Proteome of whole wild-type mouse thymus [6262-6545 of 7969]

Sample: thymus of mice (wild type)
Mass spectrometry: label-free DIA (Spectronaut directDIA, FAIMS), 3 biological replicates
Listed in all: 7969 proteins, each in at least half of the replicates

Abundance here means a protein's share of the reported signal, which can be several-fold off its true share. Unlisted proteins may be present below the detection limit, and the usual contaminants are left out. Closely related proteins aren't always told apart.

Vps8 (Vacuolar protein sorting-associated protein 8 homolog): 4 ppm; Hps6 (BLOC-2 complex member HPS6): 4 ppm; Rasal1 (RasGAP-activating-like protein 1): 4 ppm; Ltf (Lactotransferrin): 4 ppm; Gemin7 (Gem-associated protein 7): 4 ppm; Bltp1 (Bridge-like lipid transfer protein family member 1): 4 ppm; Rhof (Rho-related GTP-binding protein RhoF): 4 ppm; Nab1 (NGFI-A-binding protein 1): 4 ppm; Cmc1 (COX assembly mitochondrial protein homolog): 4 ppm; Appl2 (DCC-interacting protein 13-beta): 4 ppm; Tfpt (TCF3 fusion partner homolog): 4 ppm; Aurka (Aurora kinase A): 4 ppm; Vil1 (Villin-1): 4 ppm; Hook1 (Protein Hook homolog 1): 4 ppm; Vhl (von Hippel-Lindau disease tumor suppressor): 4 ppm; Wars2 (Tryptophan--tRNA ligase, mitochondrial): 4 ppm; Znrf1 (E3 ubiquitin-protein ligase ZNRF1): 4 ppm; Fkbp9 (Peptidyl-prolyl cis-trans isomerase FKBP9): 4 ppm; L3mbtl2 (Lethal(3)malignant brain tumor-like protein 2): 4 ppm; Pdcd7 (Programmed cell death protein 7): 4 ppm; Lrif1 (Ligand-dependent nuclear receptor-interacting factor 1): 4 ppm; Kif20b (Kinesin-like protein KIF20B): 3.9 ppm; Lrrc14 (Leucine-rich repeat-containing protein 14): 3.9 ppm; Dennd6a (Protein DENND6A): 3.9 ppm; Usp28 (Ubiquitin carboxyl-terminal hydrolase 28): 3.9 ppm; Nos2 (Nitric oxide synthase, inducible): 3.9 ppm; Eif4ebp2 (Eukaryotic translation initiation factor 4E-binding protein 2): 3.9 ppm; Mrgbp (MRG/MORF4L-binding protein): 3.9 ppm.
Abcg2 (Broad substrate specificity ATP-binding cassette transporter ABCG2): 3.9 ppm; Hdac8 (Histone deacetylase 8): 3.9 ppm; Papln (Papilin): 3.9 ppm; Kctd10 (BTB/POZ domain-containing adapter for CUL3-mediated RhoA degradation protein 3): 3.9 ppm; Rad17 (Cell cycle checkpoint protein RAD17): 3.9 ppm; Dtl (Denticleless protein homolog): 3.9 ppm; Pex6 (Peroxisomal ATPase PEX6): 3.9 ppm; Clk4 (Dual specificity protein kinase CLK4): 3.9 ppm; A630001G21Rik (RIKEN cDNA A630001G21 gene): 3.9 ppm; Ogdhl (oxoglutarate dehydrogenase (succinyl-transferring)): 3.9 ppm, found in 2 of 3; Man2a2 (Alpha-mannosidase 2x): 3.9 ppm; Nde1 (Nuclear distribution protein nudE homolog 1): 3.9 ppm; Ttc39b (Tetratricopeptide repeat protein 39B): 3.9 ppm; Nubpl (Iron-sulfur cluster transfer protein NUBPL): 3.9 ppm; Dapp1 (Dual adapter for phosphotyrosine and 3-phosphotyrosine and 3-phosphoinositide): 3.9 ppm; Fancd2 (Fanconi anemia group D2 protein homolog): 3.9 ppm; Lsm12 (Protein LSM12): 3.9 ppm; Atp2c1 (Calcium-transporting ATPase type 2C member 1): 3.9 ppm; Epc2 (Enhancer of polycomb homolog 2): 3.9 ppm; Tmem222 (Transmembrane protein 222): 3.9 ppm; Fbxw17 (F-box and WD-40 domain protein 17): 3.9 ppm; Wdtc1 (WD and tetratricopeptide repeats protein 1): 3.9 ppm; Fignl1 (Fidgetin-like protein 1): 3.9 ppm; Srp19 (Signal recognition particle 19 kDa protein): 3.9 ppm; Eaf1 (ELL-associated factor 1): 3.9 ppm; Usp22 (Ubiquitin carboxyl-terminal hydrolase 22): 3.9 ppm; Sdf2 (Stromal cell-derived factor 2): 3.8 ppm; Cln5 (Bis(monoacylglycero)phosphate synthase CLN5): 3.8 ppm.
Tespa1 (Protein TESPA1): 3.8 ppm; Ccdc97 (Coiled-coil domain-containing protein 97): 3.8 ppm; Ap4b1 (AP-4 complex subunit beta-1): 3.8 ppm; Blm (RecQ-like DNA helicase BLM): 3.8 ppm; Cd69 (Early activation antigen CD69): 3.8 ppm, found in 2 of 3; Ap3m2 (AP-3 complex subunit mu-2): 3.8 ppm; Cfap298 (Cilia- and flagella-associated protein 298): 3.8 ppm; Ppp1r12b (Protein phosphatase 1 regulatory subunit 12B): 3.8 ppm, found in 2 of 3; Etfrf1 (Electron transfer flavoprotein regulatory factor 1): 3.8 ppm; Gimap6 (GTPase IMAP family member 6): 3.8 ppm; Sod3 (Extracellular superoxide dismutase [Cu-Zn]): 3.8 ppm; Zfp869 (Zinc finger protein 869): 3.8 ppm; Stard7 (StAR-related lipid transfer protein 7, mitochondrial): 3.8 ppm; Dennd11 (DENN domain-containing protein 11): 3.8 ppm; Hid1 (Protein HID1): 3.8 ppm, found in 2 of 3; Atp11b (Phospholipid-transporting ATPase IF): 3.8 ppm; Panx1 (Pannexin-1): 3.8 ppm; Gramd1a (Protein Aster-A): 3.8 ppm; Ece1 (Endothelin-converting enzyme 1): 3.8 ppm; Adnp2 (Activity-dependent neuroprotector homeobox protein 2): 3.8 ppm; Pex1 (Peroxisomal ATPase PEX1): 3.8 ppm; Mlycd (Malonyl-CoA decarboxylase, mitochondrial): 3.8 ppm; Rcbtb1 (RCC1 and BTB domain-containing protein 1): 3.8 ppm; Dusp3 (Dual specificity protein phosphatase 3): 3.8 ppm; Aar2 (Protein AAR2 homolog): 3.8 ppm; Pias2 (E3 SUMO-protein ligase PIAS2): 3.8 ppm; Lgalsl (Galectin-related protein): 3.8 ppm; Mvk (Mevalonate kinase): 3.8 ppm.
Cox11 (Cytochrome c oxidase assembly protein COX11, mitochondrial): 3.8 ppm; Dmd (Dystrophin): 3.8 ppm; Znf629 (Zinc finger protein 629): 3.8 ppm; Borcs5 (BLOC-1-related complex subunit 5): 3.8 ppm; Map2k5 (Dual specificity mitogen-activated protein kinase kinase 5): 3.8 ppm; Mplkip (M-phase-specific PLK1-interacting protein): 3.8 ppm; Hace1 (E3 ubiquitin-protein ligase HACE1): 3.8 ppm; Gpatch4 (G patch domain-containing protein 4): 3.8 ppm; Tgfbr2 (TGF-beta receptor type-2): 3.8 ppm; Ube2q1 (Ubiquitin-conjugating enzyme E2 Q1): 3.8 ppm; Ca4 (Carbonic anhydrase 4): 3.8 ppm; Cdk5rap2 (CDK5 regulatory subunit-associated protein 2): 3.8 ppm; Supt3 (SPT3, SAGA and STAGA complex component): 3.7 ppm; Pdp2 ([Pyruvate dehydrogenase [acetyl-transferring]]-phosphatase 2, mitochondrial): 3.7 ppm; Raph1 (Ras association (RalGDS/AF-6) and pleckstrin homology domains 1): 3.7 ppm; C2cd2 (C2 domain-containing protein 2): 3.7 ppm; Dhrs3 (Short-chain dehydrogenase/reductase 3): 3.7 ppm, found in 2 of 3; Tti2 (TELO2-interacting protein 2): 3.7 ppm; Vps37a (Vacuolar protein sorting-associated protein 37A): 3.7 ppm; Bag4 (BAG family molecular chaperone regulator 4): 3.7 ppm; Ptp4a1 (Protein tyrosine phosphatase type IVA 1): 3.7 ppm; Prg3 (Proteoglycan 3): 3.7 ppm; Sdhc (Succinate dehydrogenase cytochrome b560 subunit, mitochondrial): 3.7 ppm; Slc25a25 (Mitochondrial adenyl nucleotide antiporter SLC25A25): 3.7 ppm; Cdc20 (Cell division cycle protein 20 homolog): 3.7 ppm; Trim34a (E3 ubiquitin-protein ligase TRIM34A): 3.7 ppm; Ikbke (Inhibitor of nuclear factor kappa-B kinase subunit epsilon): 3.7 ppm; Cd96 (T-cell surface protein tactile): 3.7 ppm.
Ncoa1 (Nuclear receptor coactivator 1): 3.7 ppm; Mindy1 (Ubiquitin carboxyl-terminal hydrolase MINDY-1): 3.7 ppm; Aifm2 (Ferroptosis suppressor protein 1): 3.7 ppm; Tspan9 (Tetraspanin-9): 3.7 ppm; Pik3ap1 (Phosphoinositide 3-kinase adapter protein 1): 3.7 ppm; Fcgrt (IgG receptor FcRn large subunit p51): 3.7 ppm; Serinc3 (Serine incorporator 3): 3.7 ppm; Slc25a35 (Solute carrier family 25 member 35): 3.7 ppm; Znf330 (Zinc finger protein 330): 3.7 ppm; Atg2b (Autophagy-related protein 2 homolog B): 3.7 ppm; Pcgf5 (Polycomb group RING finger protein 5): 3.7 ppm; Znf451 (E3 SUMO-protein ligase ZNF451): 3.7 ppm; Map3k7 (Mitogen-activated protein kinase kinase kinase 7): 3.7 ppm; Abca1 (Phospholipid-transporting ATPase ABCA1): 3.7 ppm; Rb1cc1 (RB1-inducible coiled-coil protein 1): 3.7 ppm; Nfx1 (Transcriptional repressor NF-X1): 3.7 ppm; Clasrp (CLK4-associating serine/arginine rich protein): 3.7 ppm; Ankmy2 (Ankyrin repeat and MYND domain-containing protein 2): 3.6 ppm; Arhgap5 (Rho GTPase-activating protein 5): 3.6 ppm; Parvb (Beta-parvin): 3.6 ppm; Llph (Protein LLP homolog): 3.6 ppm; Znf687 (Zinc finger protein 687): 3.6 ppm; Aph1a (Gamma-secretase subunit APH-1A): 3.6 ppm; Mettl5 (rRNA N(6)-adenosine-methyltransferase METTL5): 3.6 ppm; Ptpn22 (Tyrosine-protein phosphatase non-receptor type 22): 3.6 ppm; Tmem131 (Transmembrane protein 131): 3.6 ppm; Zfand2b (AN1-type zinc finger protein 2B): 3.6 ppm; Asxl2 (Putative Polycomb group protein ASXL2): 3.6 ppm.
Cep250 (Centrosome-associated protein CEP250): 3.6 ppm; Dipk1a (Divergent protein kinase domain 1A): 3.6 ppm; Leng1 (Leukocyte receptor cluster member 1 homolog): 3.6 ppm; Sfrp1 (Secreted frizzled-related protein 1): 3.6 ppm; R3hdm1 (R3H domain containing 1): 3.6 ppm; Extl2 (Exostosin-like 2): 3.6 ppm; Nhsl3 (NHS-like protein 3): 3.6 ppm; Azgp1 (Zinc-alpha-2-glycoprotein): 3.6 ppm; Cenpn (Centromere protein N): 3.6 ppm; Knop1 (Lysine-rich nucleolar protein 1): 3.6 ppm, found in 2 of 3; Edem3 (ER degradation-enhancing alpha-mannosidase-like protein 3): 3.6 ppm; Tnfaip8 (Tumor necrosis factor alpha-induced protein 8): 3.6 ppm; Kiaa0319l (Dyslexia-associated protein KIAA0319-like protein): 3.6 ppm; Zc3hav1l (Zinc finger CCCH-type antiviral protein 1-like): 3.6 ppm, found in 2 of 3; Supt20h (Transcription factor SPT20 homolog): 3.6 ppm; Rad51 (DNA repair protein RAD51 homolog 1): 3.6 ppm; Cenpk (Centromere protein K): 3.6 ppm; Phf11 (PHD finger protein 11): 3.6 ppm; Psmc3ip (Homologous-pairing protein 2 homolog): 3.6 ppm, found in 2 of 3; Cep170b (Centrosomal protein of 170 kDa protein B): 3.6 ppm; Hip1 (Huntingtin-interacting protein 1): 3.6 ppm; Cdh13 (Cadherin-13): 3.6 ppm; Arhgef11 (Rho guanine nucleotide exchange factor (GEF) 11): 3.6 ppm; Ttl (Tubulin--tyrosine ligase): 3.6 ppm; Cd209d (CD209 antigen-like protein D): 3.6 ppm; Usp36 (Ubiquitin carboxyl-terminal hydrolase 36): 3.6 ppm; Pot1 (Protection of telomeres protein 1): 3.6 ppm; Zmiz2 (Zinc finger MIZ domain-containing protein 2): 3.6 ppm.
Ap4m1 (AP-4 complex subunit mu-1): 3.6 ppm; Atxn1l (Ataxin-1-like): 3.5 ppm; Elk3 (ETS domain-containing protein Elk-3): 3.5 ppm; Mbip (MAP3K12-binding inhibitory protein 1): 3.5 ppm; Rnf34 (E3 ubiquitin-protein ligase RNF34): 3.5 ppm; Arhgap12 (Rho GTPase-activating protein 12): 3.5 ppm; Tmem87b (Transmembrane protein 87B): 3.5 ppm, found in 2 of 3; Znhit3 (Zinc finger HIT domain-containing protein 3): 3.5 ppm; Eng (Endoglin): 3.5 ppm; Ccnl1 (Cyclin-L1): 3.5 ppm; Zhx3 (Zinc fingers and homeoboxes protein 3): 3.5 ppm; Ggnbp2 (Gametogenetin-binding protein 2): 3.5 ppm; Galnt4 (Polypeptide N-acetylgalactosaminyltransferase 4): 3.5 ppm; Chic2 (Cysteine-rich hydrophobic domain-containing protein 2): 3.5 ppm, found in 2 of 3; Ube2g1 (Ubiquitin-conjugating enzyme E2 G1): 3.5 ppm; Sorl1 (Sortilin-related receptor): 3.5 ppm; Anxa10 (Annexin A10): 3.5 ppm; Phospho2 (Pyridoxal phosphate phosphatase PHOSPHO2): 3.5 ppm; Pbxip1 (Pre-B-cell leukemia transcription factor-interacting protein 1): 3.5 ppm; Nudt8 (Mitochondrial coenzyme A diphosphatase NUDT8): 3.5 ppm; Fyco1 (FYVE and coiled-coil domain-containing protein 1): 3.5 ppm; Ca5b (Carbonic anhydrase 5B, mitochondrial): 3.5 ppm, found in 2 of 3; Med9 (Mediator of RNA polymerase II transcription subunit 9): 3.5 ppm, found in 2 of 3; Tsc22d3 (TSC22 domain family protein 3): 3.5 ppm; Dop1a (Protein DOP1A): 3.5 ppm; Mcee (Methylmalonyl-CoA epimerase, mitochondrial): 3.5 ppm; Lats1 (Serine/threonine-protein kinase LATS1): 3.5 ppm; Wdsub1 (WD repeat, SAM and U-box domain-containing protein 1): 3.5 ppm.
Kdm6a (Lysine-specific demethylase 6A): 3.5 ppm; Slc12a4 (Solute carrier family 12 member 4): 3.5 ppm; Hus1 (Checkpoint protein HUS1): 3.5 ppm; Foxp4 (Forkhead box protein P4): 3.5 ppm; Rbsn (Rabenosyn-5): 3.5 ppm; Gpcpd1 (Glycerophosphocholine phosphodiesterase GPCPD1): 3.5 ppm; Mpo (Myeloperoxidase): 3.5 ppm; Mlkl (Mixed lineage kinase domain-like protein): 3.5 ppm; Plekhg2 (Pleckstrin homology domain-containing family G member 2): 3.5 ppm; Dvl3 (Segment polarity protein dishevelled homolog DVL-3): 3.5 ppm; Yod1 (Ubiquitin thioesterase OTU1): 3.5 ppm; Htra1 (Serine protease HTRA1): 3.5 ppm; Vps37b (Vacuolar protein sorting-associated protein 37B): 3.5 ppm; Jade3 (Protein Jade-3): 3.5 ppm; Rnf167 (E3 ubiquitin-protein ligase RNF167): 3.5 ppm; Mtg1 (Mitochondrial ribosome-associated GTPase 1): 3.5 ppm; Med28 (Mediator of RNA polymerase II transcription subunit 28): 3.5 ppm; Palmd (Palmdelphin): 3.5 ppm; Ppp2r3c (Serine/threonine-protein phosphatase 2A regulatory subunit B'' subunit gamma): 3.5 ppm; Tep1 (Telomerase protein component 1): 3.5 ppm; Dusp10 (Dual specificity protein phosphatase 10): 3.5 ppm; Rad51c (DNA repair protein RAD51 homolog 3): 3.5 ppm; Casp9 (Caspase-9): 3.5 ppm; Dxo (Decapping and exoribonuclease protein): 3.5 ppm; Chd6 (Chromodomain-helicase-DNA-binding protein 6): 3.5 ppm; Tonsl (Tonsoku-like protein): 3.5 ppm; Esrra (Steroid hormone receptor ERR1): 3.5 ppm; Naf1 (H/ACA ribonucleoprotein complex non-core subunit NAF1): 3.4 ppm.
Tk2 (Thymidine kinase 2, mitochondrial): 3.4 ppm; Zfp953 (Zinc finger protein 953): 3.4 ppm; Lin37 (Protein lin-37 homolog): 3.4 ppm; Yif1a (Protein YIF1A): 3.4 ppm; Vav2 (Guanine nucleotide exchange factor VAV2): 3.4 ppm; Tom1l1 (TOM1-like protein 1): 3.4 ppm; Irf6 (Interferon regulatory factor 6): 3.4 ppm; Scai (Protein SCAI): 3.4 ppm; Tigd2 (Tigger transposable element-derived protein 2): 3.4 ppm; Trit1 (tRNA dimethylallyltransferase): 3.4 ppm; Pdlim3 (PDZ and LIM domain protein 3): 3.4 ppm; Smug1 (Single-strand selective monofunctional uracil DNA glycosylase): 3.4 ppm; Yeats2 (YEATS domain-containing protein 2): 3.4 ppm; Crtc2 (CREB-regulated transcription coactivator 2): 3.4 ppm; Inpp5k (Inositol polyphosphate 5-phosphatase K): 3.4 ppm; Arfrp1 (ADP-ribosylation factor-related protein 1): 3.4 ppm; Edem1 (ER degradation-enhancing alpha-mannosidase-like protein 1): 3.4 ppm; Ccdc88a (Girdin): 3.4 ppm; Matk (Megakaryocyte-associated tyrosine-protein kinase): 3.4 ppm; Dock9 (Dedicator of cytokinesis protein 9): 3.4 ppm; Med7 (Mediator of RNA polymerase II transcription subunit 7): 3.4 ppm; Idnk (Probable gluconokinase): 3.4 ppm; Mmrn2 (Multimerin-2): 3.4 ppm; Gtf2ird1 (General transcription factor II-I repeat domain-containing protein 1): 3.4 ppm, found in 2 of 3; Plekhb1 (Pleckstrin homology domain-containing family B member 1): 3.4 ppm, found in 2 of 3; Foxn3 (Forkhead box protein N3): 3.4 ppm; Serpinf1 (Pigment epithelium-derived factor): 3.4 ppm; Chmp6 (Charged multivesicular body protein 6): 3.4 ppm.
Mtres1 (Mitochondrial transcription rescue factor 1): 3.4 ppm; Aktip (AKT-interacting protein): 3.4 ppm; Mapkapk3 (MAP kinase-activated protein kinase 3): 3.4 ppm; Usb1 (U6 snRNA phosphodiesterase 1): 3.4 ppm; Rabepk (Rab9 effector protein with kelch motifs): 3.4 ppm; Cdt1 (DNA replication factor Cdt1): 3.4 ppm; Epn2 (Epsin-2): 3.4 ppm; Cdc37l1 (Hsp90 co-chaperone Cdc37-like 1): 3.4 ppm; Siglec1 (Sialoadhesin): 3.4 ppm; Churc1 (Protein Churchill): 3.4 ppm; Foxred1 (FAD-dependent oxidoreductase domain-containing protein 1): 3.4 ppm; Prodh (Proline dehydrogenase 1, mitochondrial): 3.4 ppm; Slc25a23 (Mitochondrial adenyl nucleotide antiporter SLC25A23): 3.4 ppm; Sipa1l1 (Signal-induced proliferation-associated 1-like protein 1): 3.4 ppm; Bicra (BRD4-interacting chromatin-remodeling complex-associated protein): 3.4 ppm; Trpc4ap (Short transient receptor potential channel 4-associated protein): 3.4 ppm; Gxylt1 (Glucoside xylosyltransferase 1): 3.4 ppm; Dcp1b (mRNA-decapping enzyme 1B): 3.3 ppm; Wdr90 (WD repeat-containing protein 90): 3.3 ppm; Wdr20 (WD repeat domain 20): 3.3 ppm; Mms22l (Protein MMS22-like): 3.3 ppm; Fahd1 (Oxaloacetate tautomerase FAHD1, mitochondrial): 3.3 ppm; Vps13d (Vacuolar protein sorting 13D): 3.3 ppm; N4bp1 (NEDD4-binding protein 1): 3.3 ppm; Rinl (Ras and Rab interactor-like protein): 3.3 ppm; Ppp1r37 (Protein phosphatase 1 regulatory subunit 37): 3.3 ppm; Phlda3 (Pleckstrin homology-like domain family A member 3): 3.3 ppm; Mapkap1 (Target of rapamycin complex 2 subunit MAPKAP1): 3.3 ppm.
Sap30l (Histone deacetylase complex subunit SAP30L): 3.3 ppm; Csnk1e (Casein kinase I isoform epsilon): 3.3 ppm; Nt5dc3 (5'-nucleotidase domain-containing protein 3): 3.3 ppm, found in 2 of 3; Fam3d (Protein FAM3D): 3.3 ppm.